## PE 41:5

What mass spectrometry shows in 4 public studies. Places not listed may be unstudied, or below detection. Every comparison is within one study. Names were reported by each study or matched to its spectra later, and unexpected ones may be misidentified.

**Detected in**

• prostate (Homo sapiens)	1 study
• frontal cortex (Homo sapiens)	1 study
• heart (Mus musculus)	1 study

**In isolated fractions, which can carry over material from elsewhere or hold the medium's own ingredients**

• frontal cortex, extracellular vesicles (Homo sapiens)	1 study

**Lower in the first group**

• isoproterenol-induced myocardial ischemia vs control, in plasma of male Sprague-Dawley rats: 1.6-fold (n=6)
• high fat diet vs control diet, in CHCHD10 S55L heterozygous mice, in heart of 75-day-old mice: 1.6-fold (n=8)